Mus musculus Integrin beta-2 (Itgb2) (entries 1 to 159 of 319)

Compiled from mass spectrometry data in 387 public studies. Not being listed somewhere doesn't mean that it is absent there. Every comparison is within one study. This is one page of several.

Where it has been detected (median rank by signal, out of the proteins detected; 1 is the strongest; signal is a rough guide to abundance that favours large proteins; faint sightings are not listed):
• peritoneal exudate cells | no. 15 of 4700 (1 study)
• peritoneal macrophages | no. 39 of 6800 (1 study)
• bone marrow neutrophils | no. 48 of 3700 (4 studies, 43 to 68)
• Hoxb8-derived neutrophils | no. 53 of 3900 (1 study)
• lung neutrophils | no. 58 of 4000 (2 studies, 32 to 83)
• bone marrow-derived dendritic cells (Mus musculus with Murine coronavirus) | no. 53 of 2600 (1 study)
• alveolar macrophages | no. 79 of 4000 (1 study)
• monocytic MDSCs | no. 55 of 1900 (1 study)
• macrophages | no. 96 of 5500 (2 studies, 71 to 120)
• blood basophils | no. 92 of 3700 (1 study)
• blood myeloid cells | no. 120 of 6000 (1 study)
• bone marrow-derived dendritic cells | no. 84 of 2900 (2 studies, 59 to 110)
• lineage-negative bone marrow cells | no. 100 of 4000 (1 study)
• spinal cord macrophages | no. 140 of 8400 (1 study)
• forearm bone | no. 130 of 6400 (1 study)
• synovial fluid | no. 74 of 2000 (1 study)
• femur | no. 130 of 6200 (1 study)
• pelvis | no. 140 of 6100 (1 study)
• calvaria | no. 120 of 4600 (1 study)
• bone marrow monocytes | no. 120 of 4100 (1 study)
• liver-recruited macrophages | no. 130 of 4600 (1 study)
• bone marrow-derived macrophages | no. 130 of 3600 (13 studies, middle half 88 to 190)
• natural killer cells | no. 150 of 4600 (1 study)
• preosteoclasts | no. 170 of 5600 (1 study)
• cultured microglia | no. 190 of 7000 (1 study)
• AML cells | no. 180 of 5600 (1 study)
• Hoxb8-derived macrophages | no. 160 of 4300 (1 study)
• induced regulatory T cells | no. 160 of 3800 (1 study)
• myeloid-derived suppressor cells | no. 51 of 340 (1 study)
• N9 microglia | no. 220 of 6300 (1 study)
• bone marrow myeloid cells | no. 49 of 300 (1 study)
• peritoneal mast cells | no. 220 of 4700 (1 study)
• cytotoxic T cells | no. 290 of 6600 (5 studies, 120 to 310)
• bone marrow | no. 240 of 4400 (4 studies, 97 to 330)
• splenic red pulp macrophages | no. 300 of 6400 (1 study)
• activated CD4+ T cells | no. 260 of 4600 (2 studies, 170 to 350)
• naive CD4+ T cells | no. 230 of 3500 (4 studies, 120 to 510)
• osteoclasts | no. 250 of 3400 (1 study)
• MutuDC cells | no. 340 of 6400 (1 study)
• lymph node T cells | no. 360 of 7000 (1 study)
• microglia | no. 340 of 5600 (10 studies, middle half 240 to 420)
• bone marrow inflammatory monocytes | no. 380 of 6700 (1 study)
• γδT17 cells | no. 390 of 6100 (1 study)
• T cells | no. 360 of 5100 (4 studies, 230 to 540)
• bone marrow-derived macrophages (Mus musculus with Mycobacterium avium) | no. 240 of 2100 (1 study)
• T-cell blasts | no. 340 of 4100 (1 study)
• kidney abscess (Mus musculus with Staphylococcus aureus) | no. 240 of 2100 (1 study)
• RAW264.7 cells | no. 400 of 4900 (5 studies, 270 to 730)
• lung tumor | no. 430 of 5500 (1 study)
• J774A.1 cells | no. 460 of 5900 (1 study)
• CD4+ T cells | no. 460 of 6100 (9 studies, middle half 430 to 760)
• dendritic cells | no. 140 of 560 (1 study)
• Th2 cells | no. 510 of 7200 (2 studies, 320 to 700)
• gonadal white adipocytes | no. 530 of 7600 (1 study)
• spleen | no. 480 of 6100 (13 studies, middle half 280 to 530)
• dorsal root ganglion macrophages | no. 280 of 1900 (1 study)
• activated splenocytes | no. 480 of 5000 (1 study)
• cecal submucosal edema | no. 300 of 2100 (1 study)
• CD8+ T cells | no. 550 of 6500 (15 studies, middle half 340 to 800)
• leukemia stem cells | no. 570 of 6100 (2 studies, 250 to 890)
• naive CD8+ T cells | no. 520 of 4700 (2 studies, 500 to 550)
• activated T cells | no. 360 of 2300 (1 study)
• B cells | no. 610 of 6000 (3 studies, 420 to 940)
• IMG microglial cells | no. 730 of 7700 (2 studies, 670 to 790)
• splenic CD4+ T cells | no. 350 of 1700 (1 study)
• back skin dermis | no. 390 of 1900 (1 study)
• thymus | no. 830 of 7800 (3 studies, 360 to 1000)
• spleen T cells | no. 540 of 3300 (1 study)
• pulmonary artery smooth muscle cells | no. 450 of 2200 (1 study)
• abscess interface (Mus musculus with Staphylococcus aureus) | no. 450 of 2200 (1 study)
• immortalized bone marrow-derived macrophages | no. 650 of 4400 (5 studies, 500 to 820)
• hepatocellular carcinoma tumor | no. 360 of 1100 (1 study)
• saliva | no. 580 of 2700 (1 study)
• tendon | no. 530 of 2300 (1 study)
• BV-2 cells | no. 890 of 6000 (5 studies, 400 to 2800)
• blood serum | no. 260 of 520 (1 study)
• bronchoalveolar lavage fluid | no. 520 of 1900 (2 studies, 220 to 830)
• visceral adipose tissue | no. 1200 of 8700 (1 study)
• Th17 cells | no. 890 of 4600 (2 studies, 520 to 1300)
• blood progenitor cells | no. 1200 of 8300 (1 study)
• immortalized macrophages | no. 800 of 3400 (2 studies, 510 to 1100)
• intestinal dendritic cells | no. 340 of 580 (1 study)
• diaphragm | no. 1100 of 6100 (1 study)
• ear dermis | no. 660 of 2000 (1 study)
• spleen B cells | no. 1200 of 5900 (2 studies, 1100 to 1200)
• adipose tissue | no. 1300 of 6500 (1 study)
• activated B cells | no. 1500 of 7800 (2 studies, 1100 to 2000)
• skin | no. 890 of 2600 (2 studies, 880 to 900)
• blood plasma | no. 570 of 1100 (3 studies, 500 to 760)
• preMegE bone marrow progenitors | no. 1100 of 4200 (1 study)
• lung | no. 1200 of 5000 (21 studies, middle half 900 to 1600)
• gonadal white adipose tissue | no. 570 of 1000 (1 study)
• jejunum | no. 1500 of 7600 (2 studies, 1200 to 1900)
• cortex | no. 1500 of 6700 (1 study)
• marginal zone B cells | no. 1300 of 4900 (1 study)
• splenic marginal zone B cells | no. 1300 of 4900 (1 study)
• feces (microbial community with Mus musculus) | no. 490 of 750 (1 study)
• BMA3.1A7 cells | no. 1300 of 5500 (1 study)
• small intestine | no. 1500 of 6900 (1 study)
• epididymal white adipose tissue | no. 1400 of 5500 (4 studies, 1100 to 2700)
• cortical astrocytes | no. 1500 of 6500 (1 study)
• neuroblastoma tumor | no. 1700 of 8200 (2 studies, 540 to 2900)
• Hoxb8 progenitor cells | no. 1300 of 4800 (1 study)
• RAW264.7 cells (Mus musculus with Streptococcus suis) | no. 1000 of 2800 (1 study)
• subcutaneous white adipose tissue | no. 1500 of 6100 (3 studies, 1100 to 2300)
• colon | no. 1300 of 3900 (7 studies, 740 to 3100)
• cecal contents (microbial community with Mus musculus) | no. 920 of 1800 (1 study)
• Ba/F3 cells | no. 1500 of 4900 (3 studies, 970 to 1600)
• prefrontal cortex | no. 1800 of 6200 (3 studies, 1500 to 4000)
• aortic root | no. 1100 of 2400 (1 study)
• colon epithelial cells | no. 2000 of 6800 (3 studies, 1600 to 3100)
• aorta | no. 1700 of 4800 (1 study)
• inhibitory forebrain neurons | no. 1500 of 3800 (1 study)
• forebrain | no. 2200 of 7600 (1 study)
• cortical GFP-negative cells | no. 1600 of 3900 (2 studies, 890 to 2300)
• hematopoietic progenitor cells | no. 2100 of 6600 (1 study)
• subcutaneous adipose tissue | no. 2000 of 6200 (2 studies, 1900 to 2100)
• preCFU-E bone marrow progenitors | no. 1700 of 4400 (1 study)
• cerebrospinal fluid | no. 1400 of 2800 (1 study)
• pancreas | no. 2300 of 7900 (1 study)
• colon (Mus musculus with Citrobacter rodentium) | no. 1800 of 4700 (1 study)
• brain endothelial cells | no. 2100 of 6400 (2 studies, 1200 to 3000)
• astrocytes | no. 2300 of 6800 (2 studies, 980 to 3600)
• aortic arch | no. 1100 of 1700 (1 study)
• ileum | no. 1700 of 3800 (2 studies, 820 to 2700)
• intestine | no. 2200 of 6000 (4 studies, 880 to 2900)
• mammary xenograft tumor (Homo sapiens with Mus musculus) | no. 2600 of 8100 (1 study)
• liver sinusoidal endothelial cells | no. 2300 of 6500 (1 study)
• stomach | no. 2700 of 7700 (1 study)
• paw skin | no. 2600 of 6900 (2 studies, 2500 to 2700)
• sperm | no. 2200 of 4600 (2 studies, 2100 to 2200)
• ovary | no. 2700 of 6900 (2 studies, 1900 to 3500)
• thalamus | no. 3300 of 8800 (1 study)
• sciatic nerve | no. 2900 of 7000 (3 studies, 1500 to 3700)
• Hoxb8-FL cells | no. 1800 of 2600 (1 study)
• thoracic aorta | no. 3100 of 7900 (1 study)
• sublingual gland | no. 2300 of 3900 (1 study)
• dorsal root ganglion | no. 3200 of 7600 (2 studies, 1300 to 5000)
• pancreatic islets | no. 2400 of 4100 (2 studies, 1700 to 3100)
• dentate gyrus | no. 2600 of 4700 (1 study)
• bone marrow pro/pre-B cells | no. 2500 of 4200 (1 study)
• gonadal adipose tissue | no. 3100 of 6400 (1 study)
• liver | no. 3000 of 5800 (40 studies, middle half 2600 to 3300)
• fibroblasts | no. 3500 of 7900 (1 study)
• frontal cortex | no. 2900 of 5400 (2 studies, 1900 to 3900)
• heart | no. 2900 of 5200 (4 studies, 1100 to 3100)
• brown adipose tissue | no. 3100 of 6000 (3 studies, 2500 to 3400)
• mast cells | no. 3300 of 6600 (1 study)
• hippocampus | no. 3100 of 5900 (10 studies, middle half 1800 to 3900)
• fetal liver HSPCs | no. 2600 of 3800 (1 study)
• circle of Willis | no. 2700 of 4000 (1 study)
• kidney glomerulus | no. 4000 of 8800 (1 study)
• hepatocytes | no. 3100 of 5300 (2 studies, 2200 to 4100)
• right atrium | no. 3200 of 5500 (1 study)
• glomeruli | no. 4500 of 9700 (1 study)
• brain | no. 3600 of 6100 (15 studies, middle half 3400 to 4300)
• striatum | no. 4000 of 7800 (3 studies, 2800 to 4100)
• soleus muscle | no. 3200 of 4800 (1 study)
• cerebral cortex | no. 3700 of 6600 (5 studies, 1500 to 4600)